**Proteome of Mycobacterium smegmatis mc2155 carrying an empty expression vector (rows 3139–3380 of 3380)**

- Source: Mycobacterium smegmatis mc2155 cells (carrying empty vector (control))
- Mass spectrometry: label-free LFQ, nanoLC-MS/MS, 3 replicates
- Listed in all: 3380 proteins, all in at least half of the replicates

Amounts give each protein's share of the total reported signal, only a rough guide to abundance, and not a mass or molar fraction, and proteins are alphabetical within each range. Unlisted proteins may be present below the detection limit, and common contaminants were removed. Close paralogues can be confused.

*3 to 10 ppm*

| Gene | Description |
| --- | --- |
| accA2 | Acetyl-/propionyl-coenzyme A carboxylase alpha chain, AccA2 |
| aceAb | Putative isocitrate lyase aceab second part (Isocitrase) (Isocitratase) |
| amiF | Formamidase |
| cyp126 | Cytochrome P450 126 cyp126 |
| dinB2 | DNA polymerase IV |
| ethR | HTH-type transcriptional regulator EthR |
| ggtB | Gamma-glutamyltransferase 1 Threonine peptidase MEROPS family T03 |
| hspX | Heat shock protein hspX |
| irtB | Mycobactin import ATP-binding/permease protein IrtB |
| lprL | MCE-family lipoprotein LprK |
| mimR | Propane 2-monooxygenase operon transcriptional activator MimR |
| mraY | Phospho-N-acetylmuramoyl-pentapeptide-transferase |
| MSMEG_0319 | Acyltransferase |
| MSMEG_0535 | GntR-family protein transcriptional regulator |
| MSMEG_1356 | DinB superfamily protein |
| MSMEG_1414 | Amidinotransferase |
| MSMEG_1446 | NTP pyrophosphohydrolase |
| MSMEG_1545 | Ferric siderophore reductase C-terminal domain-containing protein |
| MSMEG_1786 | Stas domain, putative |
| MSMEG_2047 | Probable enoyl-CoA hydratase |
| MSMEG_2260 | Putative transcriptional regulator |
| MSMEG_2896 | Luciferase-like domain-containing protein |
| MSMEG_2957 | Mycothiol-dependent maleylpyruvate isomerase metal-binding domain-containing protein |
| MSMEG_2973 | Peptidyl-prolyl cis-trans isomerase |
| MSMEG_4322 | Uncharacterized protein |
| MSMEG_5429 | LpqT protein |
| MSMEG_5458 | Acetyltransferase Pat |
| MSMEG_6266 | Thiocyanate hydrolase beta subunit |
| MSMEG_6491 | Aldehyde dehydrogenase |
| MSMEG_6544 | Transport-associated, putative |
| MSMEI_0122 | Mandelate racemase/muconate lactonizing protein |
| MSMEI_0247 | Uncharacterized protein |
| MSMEI_0258 | Orn/Lys/Arg decarboxylase, major region |
| MSMEI_0320 | Betaine-aldehyde dehydrogenase |
| MSMEI_0328 | Enoyl-CoA hydratase/isomerase |
| MSMEI_0345 | Conserved MCE associated membrane protein |
| MSMEI_0415 | Transcriptional regulator, GntR family |
| MSMEI_0427 | Periplasmic iron-transport lipoprotein |
| MSMEI_0440 | Gluconokinase |
| MSMEI_0457 | Probable hydrogen peroxide-inducible genes activator |
| MSMEI_0495 | Sugar ABC transporter ATP-binding protein |
| MSMEI_0582 | DNA primase small subunit |
| MSMEI_0588 | D-isomer specific 2-hydroxyacid dehydrogenase NAD-binding protein |
| MSMEI_0597 | ER-bound oxygenase mpaB/mpaB'/Rubber oxygenase catalytic domain-containing protein |
| MSMEI_0723 | tRNA/rRNA methyltransferase (SpoU) |
| MSMEI_1251 | Transcriptional regulator, XRE family |
| MSMEI_1259 | Hydroxydechloroatrazine ethylaminohydrolase |
| MSMEI_1380 | AsnC-family regulatory protein |
| MSMEI_1412 | Putative integral membrane sulfate transporter |
| MSMEI_1823 | Putative transposase |
| MSMEI_1832 | ESAT-6-like protein |
| MSMEI_1833 | WXG100 family type VII secretion target |
| MSMEI_1865 | Acyl-CoA dehydrogenase |
| MSMEI_1897 | Putative DNA-methyltransferase (Modification methylase) |
| MSMEI_1941 | LysR family regulatory protein |
| MSMEI_1942 | Tartrate dehydrogenase |
| MSMEI_2157 | Transcriptional regulator, GntR family |
| MSMEI_2186 | Cytochrome P450 187A4 Cyp187A4 |
| MSMEI_2216 | Carbamoyltransferase |
| MSMEI_2471 | GntR-family transcription regulator |
| MSMEI_2474 | Putative hydrolase |
| MSMEI_2601 | Tetratricopeptide TPR_2 |
| MSMEI_2913 | Nitrilase/cyanide hydratase and apolipoprotein N-acyltransferase |
| MSMEI_2943 | Transglutaminase-like protein |
| MSMEI_3015 | Transcriptional regulator, DeoR family |
| MSMEI_3090 | Uncharacterized protein |
| MSMEI_3109 | 2'-5' RNA ligase family protein |
| MSMEI_3161 | Uncharacterized protein |
| MSMEI_3171 | RDD domain containing protein |
| MSMEI_3277 | Metal-dependent phosphohydrolase, HD subdomain protein |
| MSMEI_3327 | TetR-family transcriptional regulator |
| MSMEI_3463 | Luciferase family protein |
| MSMEI_3498 | Conserved transmembrane protein |
| MSMEI_3569 | Drug-transport transmembrane ATP-binding protein ABC transporter |
| MSMEI_3578 | TrkA-C |
| MSMEI_3696 | Transcriptional regulator IclR |
| MSMEI_3714 | 19 kDa lipoprotein antigen LpqH-like protein |
| MSMEI_3753 | Benzoylsuccinyl-CoA thiolase |
| MSMEI_3766 | Uncharacterized protein |
| MSMEI_3962 | Aspartate aminotransferase |
| MSMEI_4188 | RDD domain containing protein |
| MSMEI_4249 | Dihydrodipicolinate reductase |
| MSMEI_4259 | Putative secreted protein |
| MSMEI_4406 | Alpha-helical coiled-coil protein |
| MSMEI_4523 | Monooxygenase FAD-binding protein |
| MSMEI_4548 | Oxidative stress response regulatory protein Oxys |
| MSMEI_4619 | Polysaccharide pyruvyl transferase domain-containing protein |
| MSMEI_4895 | Polysaccharide deacetylase |
| MSMEI_4896 | T/U mismatch-specific DNA glycosylase |
| MSMEI_5071 | O-acyltransferase WSD1 C-terminal domain-containing protein |
| MSMEI_5162 | Transcriptional regulatory protein |
| MSMEI_5185 | Glutamine-fructose-6-phosphate transaminase (Isomerizing) |
| MSMEI_5195 | TetR-family transcriptional regulator |
| MSMEI_5216 | Uncharacterized protein |
| MSMEI_5371 | Peptidase S9, prolyl oligopeptidase active site region |
| MSMEI_5416 | Transcriptional regulator, TetR family |
| MSMEI_5446 | TetR family transcriptional regulator |
| MSMEI_5497 | Uncharacterized protein |
| MSMEI_5572 | MarR family regulatory protein |
| MSMEI_5600 | Knr4/Smi1-like domain-containing protein |
| MSMEI_5722 | Carbon monoxide dehydrogenase subunit G |
| MSMEI_5761 | ChsH2 C-terminal OB-fold domain-containing protein |
| MSMEI_5930 | Phosphoglycerate mutase |
| MSMEI_6038 | Purine catabolism PurC domain protein |
| MSMEI_6053 | GatB/Yqey |
| MSMEI_6371 | Amidohydrolase |
| MSMEI_6442 | Uncharacterized protein |
| MSMEI_6519 | Transcriptional regulator, GntR family |
| MSMEI_6563 | Transcriptional regulator, GntR family |
| tadA | tRNA-specific adenosine deaminase |

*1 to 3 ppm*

| Gene name | Protein |
| --- | --- |
| corA | Magnesium transport protein CorA |
| dhmA1 | Haloalkane dehalogenase |
| echA5 | Enoyl-CoA hydratase/isomerase |
| fadD35 | Fatty-acid-CoA ligase FadD35 |
| fadE31 | Acyl-CoA dehydrogenase |
| mdcG | Phosphoribosyl-dephospho-CoA transferase MdcG |
| MSMEG_0874 | Transcriptional regulator, GntR family protein |
| MSMEG_1101 | Uncharacterized protein |
| MSMEG_1153 | FAD dependent oxidoreductase |
| MSMEG_1494 | Transcriptional regulatory protein DegU |
| MSMEG_1618 | Uncharacterized protein |
| MSMEG_1861 | Uncharacterized protein |
| MSMEG_1888 | Putative S-adenosyl-L-methionine-dependent methyltransferase MSMEG_1888/MSMEI_1848 |
| MSMEG_2067 | Methyltransferase type 12 |
| MSMEG_2634 | SsuA/THI5-like domain-containing protein |
| MSMEG_2883 | Feruloyl-CoA synthetase |
| MSMEG_2928 | Uncharacterized protein |
| MSMEG_3040 | Beta-lactamase |
| MSMEG_3344 | Uncharacterized protein |
| MSMEG_3459 | Transmembrane protein |
| MSMEG_3622 | Urease accessory protein UreD |
| MSMEG_3801 | CHAT domain-containing protein |
| MSMEG_3988 | Transcriptional regulator, AsnC family protein |
| MSMEG_4088 | Transposase |
| MSMEG_4741 | MmpL protein |
| MSMEG_5174 | HTH-type transcriptional regulator MSMEG_5174/MSMEI_5040 |
| MSMEG_5654 | Transcriptional regulator, LysR family protein |
| MSMEG_5964 | Glycosyl transferase, group 1, putative |
| MSMEG_6273 | Integral membrane protein |
| MSMEG_6421 | Transcriptional regulator |
| MSMEG_6664 | Methylenetetrahydrofolate reductase |
| MSMEG_6724 | ABC-type cobalt transport system |
| MSMEI_0100 | LysR-family transcriptional regulator |
| MSMEI_0111 | ABC transporter related protein |
| MSMEI_0114 | Zinc finger CGNR domain-containing protein |
| MSMEI_0176 | Putative transcriptional regulatory protein |
| MSMEI_0296 | Esterase LipO |
| MSMEI_0432 | Putative agmatine deiminase |
| MSMEI_0488 | Glucosamine-6-phosphate deaminase |
| MSMEI_0496 | DeoR-family transcriptional regulator |
| MSMEI_0509 | Transcriptional regulator, XRE family |
| MSMEI_0525 | FMN-binding negative transcriptional regulator |
| MSMEI_0543 | Uncharacterized protein |
| MSMEI_0608 | Peptidase S8 and S53, subtilisin, kexin, sedolisin |
| MSMEI_0638 | Short-chain dehydrogenase/reductase SDR |
| MSMEI_0697 | Acyl-CoA dehydrogenase |
| MSMEI_0718 | Rieske (2Fe-2S) region |
| MSMEI_0845 | Membrane-flanked domain protein |
| MSMEI_0869 | Metal dependent phosphohydrolase |
| MSMEI_0936 | Transcriptional regulator, TetR family |
| MSMEI_1167 | Extracellular solute-binding protein family 3 |
| MSMEI_1256 | Putative allantoicase (Allantoate amidinohydrolase) |
| MSMEI_1470 | TetR-family transcriptional regulator |
| MSMEI_1526 | Short-chain dehydrogenase/reductase SDR |
| MSMEI_1578 | Uncharacterized protein |
| MSMEI_1627 | Pyridoxamine 5-phosphate oxidase-related FMN-binding protein |
| MSMEI_1659 | Pentachlorophenol 4-monooxygenase |
| MSMEI_1760 | MobA-like NTP transferase domain-containing protein |
| MSMEI_1831 | ADP-ribosyltransferse |
| MSMEI_1953 | D-amino acid aminohydrolase |
| MSMEI_1988 | Aryl-alcohol dehydrogenase |
| MSMEI_2024 | Aminoglycoside phosphotransferase |
| MSMEI_2050 | Peptidase C45 acyl-coenzyme A:6-aminopenicillanic acid acyl-transferase |
| MSMEI_2052 | ABC transporter, periplasmic substrate-binding protein |
| MSMEI_2084 | DUF190 domain-containing protein |
| MSMEI_2420 | Transcriptional regulator, GntR family |
| MSMEI_2659 | Amino acid ABC transporter, permease protein |
| MSMEI_2807 | Betaine-aldehyde dehydrogenase |
| MSMEI_2911 | Amidase |
| MSMEI_2941 | Transglutaminase family protein |
| MSMEI_2965 | Monooxygenase FAD-binding protein |
| MSMEI_3029 | ABC transporter related protein |
| MSMEI_3183 | Binding-protein-dependent transport systems inner membrane component |
| MSMEI_3234 | TetR-family transcriptional regulator |
| MSMEI_3311 | L-carnitine dehydratase/bile acid-inducible protein F |
| MSMEI_3334 | MerR-family transcriptional regulator |
| MSMEI_3350 | Acyltransferase 3 |
| MSMEI_3358 | Putative esterase |
| MSMEI_3383 | Alcohol dehydrogenase (ADH-HT) oxidoreductase-like protein |
| MSMEI_3519 | Alcohol dehydrogenase GroES-like protein |
| MSMEI_3700 | KHG/KDPG aldolase |
| MSMEI_3740 | Short-chain dehydrogenase/reductase SDR |
| MSMEI_3821 | Mycobacterium tuberculosis paralogous family 11 |
| MSMEI_3882 | Transcriptional regulator, TetR family |
| MSMEI_3910 | Alcohol dehydrogenase zinc-binding domain protein |
| MSMEI_4011 | 3-hydroxyacyl-CoA dehydrogenase |
| MSMEI_4025 | MmgE/PrpD N-terminal domain-containing protein |
| MSMEI_4064 | Dihydrodipicolinate synthase family protein |
| MSMEI_4482 | Putative conserved lipoprotein LppH |
| MSMEI_4504 | TetR family transcriptional regulator |
| MSMEI_4643 | MerR-family transcriptional regulator |
| MSMEI_4899 | Glyoxalase/bleomycin resistance protein/dioxygenase |
| MSMEI_5056 | TetR-family transcriptional regulator |
| MSMEI_5228 | L-glutamine synthetase |
| MSMEI_5315 | Short-chain dehydrogenase/reductase SDR |
| MSMEI_5349 | Uncharacterized protein |
| MSMEI_5482 | Short-chain dehydrogenase/reductase SDR |
| MSMEI_5593 | Uncharacterized protein |
| MSMEI_5627 | Phosphate transport system permease protein PstA |
| MSMEI_5811 | Glutamate-1-semialdehyde 2,1-aminomutase |
| MSMEI_5839 | Short-chain dehydrogenase/reductase SDR |
| MSMEI_5941 | Secreted protein |
| MSMEI_6037 | Diaminopimelate decarboxylase |
| MSMEI_6060 | Putative conserved transmembrane protein |
| MSMEI_6066 | Transcriptional regulator PadR-like protein |
| MSMEI_6073 | Glutamate--cysteine ligase, GCS2 |
| MSMEI_6154 | Propanediol dehydratase, small subunit |
| MSMEI_6336 | MarR family transcriptional regulator |
| MSMEI_6352 | Pyridoxamine 5-phosphate oxidase-related, FMN-binding protein |
| MSMEI_6398 | Pyridoxamine 5-phosphate oxidase-related FMN-binding protein |
| MSMEI_6416 | Polar amino acid ABC transporter, inner membrane subunit |
| MSMEI_6433 | DUF58 domain-containing protein |
| MSMEI_6464 | Citrate (Pro-3S)-lyase |
| MSMEI_6617 | LacI-family transcriptional regulator |
| MSMEI_6632 | Amidohydrolase-related domain-containing protein |
| MSMEI_6666 | LysR-family transcriptional regulator |
| MSMEI_6689 | Mandelate racemase/muconate lactonizing enzyme |
| nrdB | R2-like ligand binding oxidase |
| recX | Regulatory protein RecX |
| rnhB | Ribonuclease HII |
| sigE | ECF RNA polymerase sigma factor SigE |

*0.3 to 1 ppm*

| Gene | Protein |
| --- | --- |
| MSMEG_1632 | Uncharacterized protein |
| MSMEG_6018 | Xylose transport system permease protein XylH |
| MSMEG_6776 | Transcriptional regulator, LysR family protein |
| MSMEI_1420 | Transcriptional regulator, CdaR |
| MSMEI_1917 | ESX-1 secretion-associated protein EspA/EspE-like domain-containing protein |
| MSMEI_2542 | 3-oxoadipate enol-lactone hydrolase/4-carboxymuconolactone decarboxylase |
| MSMEI_4243 | Putative monooxygenase |
| MSMEI_5836 | DUF8021 domain-containing protein |
| mutT2 | Putative mutator protein MutT2/NUDIX hydrolase |
| recO | DNA repair protein RecO |

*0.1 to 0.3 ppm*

| Symbol | Description |
| --- | --- |
| cyp144 | Cytochrome P450 144 cyp144 |